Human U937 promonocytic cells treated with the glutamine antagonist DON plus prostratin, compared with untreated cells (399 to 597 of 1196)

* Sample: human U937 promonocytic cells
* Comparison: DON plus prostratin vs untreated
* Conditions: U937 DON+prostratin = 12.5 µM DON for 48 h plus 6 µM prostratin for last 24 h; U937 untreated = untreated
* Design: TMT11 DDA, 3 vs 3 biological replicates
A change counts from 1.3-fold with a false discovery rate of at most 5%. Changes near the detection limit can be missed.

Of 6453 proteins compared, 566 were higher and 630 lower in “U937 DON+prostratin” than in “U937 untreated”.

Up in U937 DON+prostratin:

| gene name | protein | factor | same direction in |
| --- | --- | --- | --- |
| ACAT1 | Acetyl-CoA acetyltransferase, mitochondrial | 1.5× | 3/3 |
| TMEM209 | Transmembrane protein 209 | 1.5× | 3/3 |
| GNB4 | Guanine nucleotide-binding protein subunit beta-4 | 1.5× | 3/3 |
| ARL6 | ADP-ribosylation factor-like protein 6 | 1.5× | 3/3 |
| TXNL4B | Thioredoxin-like protein 4B | 1.5× | 3/3 |
| ERAP1 | Endoplasmic reticulum aminopeptidase 1 | 1.5× | 3/3 |
| DPM1 | Dolichol-phosphate mannosyltransferase subunit 1 | 1.5× | 3/3 |
| CD38 | ADP-ribosyl cyclase/cyclic ADP-ribose hydrolase 1 | 1.5× | 3/3 |
| TNFAIP8L3 | Tumor necrosis factor alpha-induced protein 8-like protein 3 | 1.5× | 2/2 |
| IMMT | MICOS complex subunit MIC60 | 1.5× | 3/3 |
| RAB20 | Ras-related protein Rab-20 | 1.5× | 3/3 |
| L3HYPDH | Trans-3-hydroxy-L-proline dehydratase | 1.5× | 3/3 |
| BDH2 | Dehydrogenase/reductase SDR family member 6 | 1.5× | 3/3 |
| ERMP1 | Endoplasmic reticulum metallopeptidase 1 | 1.5× | 3/3 |
| ACAA2 | 3-ketoacyl-CoA thiolase, mitochondrial | 1.5× | 3/3 |
| SEPTIN1 | Septin-1 | 1.5× | 3/3 |
| TRIM38 | E3 ubiquitin-protein ligase TRIM38 | 1.5× | 3/3 |
| HSPA5 | Endoplasmic reticulum chaperone BiP | 1.5× | 3/3 |
| GET1 | Guided entry of tail-anchored proteins factor 1 | 1.5× | 3/3 |
| CLDND1 | Claudin domain-containing protein 1 | 1.5× | 3/3 |
| PCBD2 | Pterin-4-alpha-carbinolamine dehydratase 2 | 1.5× | 3/3 |
| SEC61G | Protein transport protein Sec61 subunit gamma | 1.5× | 3/3 |
| SFXN1 | Sideroflexin-1 | 1.5× | 3/3 |
| GIMAP1 | GTPase IMAP family member 1 | 1.5× | 3/3 |
| DHRS7B | Dehydrogenase/reductase SDR family member 7B | 1.5× | 3/3 |
| PRDX5 | Peroxiredoxin-5, mitochondrial | 1.5× | 3/3 |
| ABHD11 | sn-1-specific diacylglycerol lipase ABHD11 | 1.5× | 3/3 |
| CISD1 | CDGSH iron-sulfur domain-containing protein 1 | 1.4× | 3/3 |
| SEC63 | Translocation protein SEC63 homolog | 1.4× | 3/3 |
| LPCAT4 | Lysophospholipid acyltransferase LPCAT4 | 1.4× | 3/3 |
| DPY19L1 | Protein C-mannosyl-transferase DPY19L1 | 1.4× | 3/3 |
| TBXAS1 | Thromboxane-A synthase | 1.4× | 3/3 |
| HOOK2 | Protein Hook homolog 2 | 1.4× | 2/2 |
| MAN1A2 | Mannosyl-oligosaccharide 1,2-alpha-mannosidase IB | 1.4× | 3/3 |
| MTHFS | 5-formyltetrahydrofolate cyclo-ligase | 1.4× | 3/3 |
| RAP1B | Ras-related protein Rap-1b | 1.4× | 3/3 |
| TRIM16 | Tripartite motif-containing protein 16 | 1.4× | 3/3 |
| SLC30A1 | Proton-coupled zinc antiporter SLC30A1 | 1.4× | 2/2 |
| LEMD3 | Inner nuclear membrane protein Man1 | 1.4× | 3/3 |
| CAMK2D | Calcium/calmodulin-dependent protein kinase type II subunit delta | 1.4× | 3/3 |
| STT3B | Dolichyl-diphosphooligosaccharide--protein glycosyltransferase subunit STT3B | 1.4× | 3/3 |
| CMAS | N-acylneuraminate cytidylyltransferase | 1.4× | 3/3 |
| GNG2 | Guanine nucleotide-binding protein G(I)/G(S)/G(O) subunit gamma-2 | 1.4× | 3/3 |
| PSAP | Prosaposin | 1.4× | 3/3 |
| SUN1 | SUN domain-containing protein 1 | 1.4× | 3/3 |
| NOP56 | Nucleolar protein 56 | 1.4× | 3/3 |
| HLA-C | HLA class I histocompatibility antigen, C alpha chain | 1.4× | 3/3 |
| FUT4 | Alpha-(1,3)-fucosyltransferase 4 | 1.4× | 3/3 |
| H4C1 | Histone H4 | 1.4× | 3/3 |
| LYPLAL1 | Lysophospholipase-like protein 1 | 1.4× | 3/3 |
| NCLN | BOS complex subunit NCLN | 1.4× | 3/3 |
| TMEM120A | Transmembrane protein 120A | 1.4× | 2/2 |
| DHRS11 | Dehydrogenase/reductase SDR family member 11 | 1.4× | 3/3 |
| RAB22A | Ras-related protein Rab-22A | 1.4× | 3/3 |
| GLUD1 | Glutamate dehydrogenase 1, mitochondrial | 1.4× | 3/3 |
| TNFAIP8L2 | Tumor necrosis factor alpha-induced protein 8-like protein 2 | 1.4× | 3/3 |
| RDH11 | Retinol dehydrogenase 11 | 1.4× | 3/3 |
| SRPRB | Signal recognition particle receptor subunit beta | 1.4× | 3/3 |
| GALK1 | Galactokinase | 1.4× | 3/3 |
| THEM4 | Acyl-coenzyme A thioesterase THEM4 | 1.4× | 3/3 |
| GATD3B | Glutamine amidotransferase-like class 1 domain-containing protein 3B, mitochondrial | 1.4× | 3/3 |
| HS2ST1 | Heparan sulfate 2-O-sulfotransferase 1 | 1.4× | 3/3 |
| TSPO | Translocator protein | 1.4× | 3/3 |
| NPC1 | NPC intracellular cholesterol transporter 1 | 1.4× | 3/3 |
| LMAN2 | Vesicular integral-membrane protein VIP36 | 1.4× | 3/3 |
| TBC1D10C | Carabin | 1.4× | 3/3 |
| ACTR6 | Actin-related protein 6 | 1.4× | 2/2 |
| HIBADH | 3-hydroxyisobutyrate dehydrogenase, mitochondrial | 1.4× | 3/3 |
| GPD2 | Glycerol-3-phosphate dehydrogenase, mitochondrial | 1.4× | 3/3 |
| GNAI3 | Guanine nucleotide-binding protein G(i) subunit alpha-3 | 1.4× | 3/3 |
| HCK | Tyrosine-protein kinase HCK | 1.4× | 3/3 |
| KDSR | 3-ketodihydrosphingosine reductase | 1.4× | 3/3 |
| CES1 | Liver carboxylesterase 1 | 1.4× | 3/3 |
| UGDH | UDP-glucose 6-dehydrogenase | 1.4× | 3/3 |
| VMP1 | Vacuole membrane protein 1 | 1.4× | 3/3 |
| CYBC1 | Cytochrome b-245 chaperone 1 | 1.4× | 3/3 |
| GTSE1 | G2 and S phase-expressed protein 1 | 1.4× | 3/3 |
| TMED9 | Transmembrane emp24 domain-containing protein 9 | 1.4× | 3/3 |
| ACSS1 | Acetyl-coenzyme A synthetase 2-like, mitochondrial | 1.4× | 3/3 |
| ELMOD2 | ELMO domain-containing protein 2 | 1.4× | 3/3 |
| XIRP1 | Xin actin-binding repeat-containing protein 1 | 1.4× | 3/3 |
| TMEM41A | Transmembrane protein 41A | 1.4× | 3/3 |
| MYH7 | Myosin-7 | 1.4× | 3/3 |
| PDP1 | [Pyruvate dehydrogenase [acetyl-transferring]]-phosphatase 1, mitochondrial | 1.4× | 3/3 |
| SACM1L | Phosphatidylinositol-3-phosphatase SAC1 | 1.4× | 3/3 |
| CENPC | Centromere protein C | 1.4× | 3/3 |
| MT1E | Metallothionein-1E | 1.4× | 3/3 |
| QSOX2 | Sulfhydryl oxidase 2 | 1.4× | 3/3 |
| SPCS3 | Signal peptidase complex subunit 3 | 1.4× | 3/3 |
| MBD1 | Methyl-CpG-binding domain protein 1 | 1.4× | 3/3 |
| LMAN1 | Protein ERGIC-53 | 1.4× | 3/3 |
| ARL8B | ADP-ribosylation factor-like protein 8B | 1.4× | 3/3 |
| IRAG2 | Inositol 1,4,5-triphosphate receptor associated 2 | 1.4× | 3/3 |
| EVL | Ena/VASP-like protein | 1.4× | 3/3 |
| STT3A | Dolichyl-diphosphooligosaccharide--protein glycosyltransferase subunit STT3A | 1.4× | 3/3 |
| AP4S1 | AP-4 complex subunit sigma-1 | 1.4× | 3/3 |
| MED19 | Mediator of RNA polymerase II transcription subunit 19 | 1.4× | 3/3 |
| GNB2 | Guanine nucleotide-binding protein G(I)/G(S)/G(T) subunit beta-2 | 1.4× | 3/3 |
| PLGRKT | Plasminogen receptor (KT) | 1.4× | 3/3 |

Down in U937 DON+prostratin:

| symbol | name | factor | same direction in |
| --- | --- | --- | --- |
| UBOX5 | RING finger protein 37 | 1.6× | 3/3 |
| SETD2 | Histone-lysine N-methyltransferase SETD2 | 1.6× | 3/3 |
| S1PR4 | Sphingosine 1-phosphate receptor 4 | 1.6× | 3/3 |
| GTSF1 | Gametocyte-specific factor 1 | 1.6× | 3/3 |
| SLC3A2 | Amino acid transporter heavy chain SLC3A2 | 1.6× | 3/3 |
| BUB1B | Mitotic checkpoint serine/threonine-protein kinase BUB1 beta | 1.6× | 3/3 |
| COQ8B | Atypical kinase COQ8B, mitochondrial | 1.6× | 3/3 |
| MYH8 | Myosin-8 | 1.6× | 2/2 |
| NUFIP2 | FMR1-interacting protein NUFIP2 | 1.6× | 3/3 |
| PREPL | Prolyl endopeptidase-like | 1.6× | 3/3 |
| MCRIP1 | Mapk-regulated corepressor-interacting protein 1 | 1.6× | 3/3 |
| TMF1 | TATA element modulatory factor | 1.6× | 3/3 |
| RBM28 | RNA-binding protein 28 | 1.6× | 3/3 |
| ENSA | Alpha-endosulfine | 1.6× | 3/3 |
| OAT | Ornithine aminotransferase, mitochondrial | 1.6× | 3/3 |
| UBE2B | Ubiquitin-conjugating enzyme E2 B | 1.6× | 3/3 |
| RPL13A | Large ribosomal subunit protein uL13 | 1.6× | 3/3 |
| PQBP1 | Polyglutamine-binding protein 1 | 1.6× | 3/3 |
| SRPK1 | SRSF protein kinase 1 | 1.6× | 3/3 |
| NUSAP1 | Nucleolar and spindle-associated protein 1 | 1.6× | 3/3 |
| MTDH | Protein LYRIC | 1.6× | 3/3 |
| DDX49 | Probable ATP-dependent RNA helicase DDX49 | 1.6× | 3/3 |
| TRUB2 | Pseudouridylate synthase TRUB2, mitochondrial | 1.6× | 3/3 |
| NOLC1 | Nucleolar and coiled-body phosphoprotein 1 | 1.6× | 3/3 |
| CHCHD5 | Coiled-coil-helix-coiled-coil-helix domain-containing protein 5 | 1.6× | 3/3 |
| TAF7 | Transcription initiation factor TFIID subunit 7 | 1.6× | 3/3 |
| BUD23 | 18S rRNA (guanine-N(7))-methyltransferase | 1.6× | 3/3 |
| CDK4 | Cyclin-dependent kinase 4 | 1.6× | 3/3 |
| PALM2AKAP2 | PALM2-AKAP2 fusion protein | 1.6× | 3/3 |
| BRD8 | Bromodomain-containing protein 8 | 1.6× | 3/3 |
| MBP | Myelin basic protein | 1.6× | 3/3 |
| COA4 | Cytochrome c oxidase assembly factor 4 homolog, mitochondrial | 1.6× | 3/3 |
| FBXO3 | F-box only protein 3 | 1.6× | 3/3 |
| RPS27A | Ubiquitin-ribosomal protein eS31 fusion protein | 1.5× | 3/3 |
| KNSTRN | Small kinetochore-associated protein | 1.5× | 3/3 |
| ADD1 | Alpha-adducin | 1.5× | 3/3 |
| RPS26 | Small ribosomal subunit protein eS26 | 1.5× | 3/3 |
| TCHP | Trichoplein keratin filament-binding protein | 1.5× | 2/2 |
| RPS15 | Small ribosomal subunit protein uS19 | 1.5× | 3/3 |
| METAP2 | Methionine aminopeptidase 2 | 1.5× | 3/3 |
| RPS18 | Small ribosomal subunit protein uS13 | 1.5× | 3/3 |
| ABLIM1 | Actin-binding LIM protein 1 | 1.5× | 2/2 |
| RGS22 | Regulator of G-protein signaling 22 | 1.5× | 2/2 |
| RPL7 | Large ribosomal subunit protein uL30 | 1.5× | 3/3 |
| PES1 | Pescadillo homolog | 1.5× | 3/3 |
| MPRIP | Myosin phosphatase Rho-interacting protein | 1.5× | 3/3 |
| TFRC | Transferrin receptor protein 1 | 1.5× | 3/3 |
| CREB1 | Cyclic AMP-responsive element-binding protein 1 | 1.5× | 3/3 |
| NAF1 | H/ACA ribonucleoprotein complex non-core subunit NAF1 | 1.5× | 3/3 |
| CST7 | Cystatin-F | 1.5× | 3/3 |
| RSRC1 | Serine/Arginine-related protein 53 | 1.5× | 3/3 |
| CXCR4 | C-X-C chemokine receptor type 4 | 1.5× | 3/3 |
| WDR43 | WD repeat-containing protein 43 | 1.5× | 3/3 |
| BSG | Basigin | 1.5× | 3/3 |
| ATXN10 | Ataxin-10 | 1.5× | 3/3 |
| UBE2T | Ubiquitin-conjugating enzyme E2 T | 1.5× | 3/3 |
| NOP53 | Ribosome biogenesis protein NOP53 | 1.5× | 3/3 |
| RPL4 | Large ribosomal subunit protein uL4 | 1.5× | 3/3 |
| SRFBP1 | Serum response factor-binding protein 1 | 1.5× | 3/3 |
| IMP3 | U3 small nucleolar ribonucleoprotein protein IMP3 | 1.5× | 3/3 |
| FTSJ3 | pre-rRNA 2'-O-ribose RNA methyltransferase FTSJ3 | 1.5× | 3/3 |
| ARPP19 | cAMP-regulated phosphoprotein 19 | 1.5× | 3/3 |
| STEEP1 | STING ER exit protein | 1.5× | 3/3 |
| SCAF8 | SR-related and CTD-associated factor 8 | 1.5× | 3/3 |
| RPL32 | Large ribosomal subunit protein eL32 | 1.5× | 3/3 |
| IMPA2 | Inositol monophosphatase 2 | 1.5× | 3/3 |
| CDC20 | Cell division cycle protein 20 homolog | 1.5× | 3/3 |
| CD93 | Complement component C1q receptor | 1.5× | 3/3 |
| FAM136A | Protein FAM136A | 1.5× | 3/3 |
| ZNF830 | Zinc finger protein 830 | 1.5× | 3/3 |
| RPS5 | Small ribosomal subunit protein uS7 | 1.5× | 3/3 |
| H1-10 | Histone H1.10 | 1.5× | 3/3 |
| EDF1 | Endothelial differentiation-related factor 1 | 1.5× | 3/3 |
| JUP | Junction plakoglobin | 1.5× | 3/3 |
| UTP18 | U3 small nucleolar RNA-associated protein 18 homolog | 1.5× | 3/3 |
| CDC123 | Translation initiation factor eIF2 assembly protein | 1.5× | 3/3 |
| SDF4 | 45 kDa calcium-binding protein | 1.5× | 3/3 |
| AHR | Aryl hydrocarbon receptor | 1.5× | 3/3 |
| LRRFIP1 | Leucine-rich repeat flightless-interacting protein 1 | 1.5× | 3/3 |
| RPS25 | Small ribosomal subunit protein eS25 | 1.5× | 3/3 |
| RCL1 | RNA 3'-terminal phosphate cyclase-like protein | 1.5× | 3/3 |
| KDM4A | Lysine-specific demethylase 4A | 1.5× | 2/2 |
| SBNO1 | Protein strawberry notch homolog 1 | 1.5× | 3/3 |
| PPP1R9B | Neurabin-2 | 1.5× | 3/3 |
| SLC39A14 | Metal cation symporter ZIP14 | 1.5× | 3/3 |
| NME2 | Nucleoside diphosphate kinase B | 1.5× | 3/3 |
| GTF2A2 | Transcription initiation factor IIA subunit 2 | 1.5× | 3/3 |
| CCDC124 | Coiled-coil domain-containing protein 124 | 1.5× | 3/3 |
| MGA | MAX gene-associated protein | 1.5× | 2/2 |
| CWC25 | Pre-mRNA-splicing factor CWC25 homolog | 1.5× | 3/3 |
| ERAL1 | GTPase Era, mitochondrial | 1.5× | 3/3 |
| TRIM28 | Transcription intermediary factor 1-beta | 1.5× | 3/3 |
| C15orf39 | Uncharacterized protein C15orf39 | 1.5× | 3/3 |
| SLC29A1 | Equilibrative nucleoside transporter 1 | 1.5× | 3/3 |
| RTF1 | RNA polymerase-associated protein RTF1 homolog | 1.5× | 3/3 |
| C19orf53 | Leydig cell tumor 10 kDa protein homolog | 1.5× | 3/3 |
| RPL6 | Large ribosomal subunit protein eL6 | 1.5× | 3/3 |
| RPL36 | Large ribosomal subunit protein eL36 | 1.5× | 3/3 |
| MRPL9 | Large ribosomal subunit protein bL9m | 1.5× | 3/3 |
| EYA3 | Protein phosphatase EYA3 | 1.5× | 3/3 |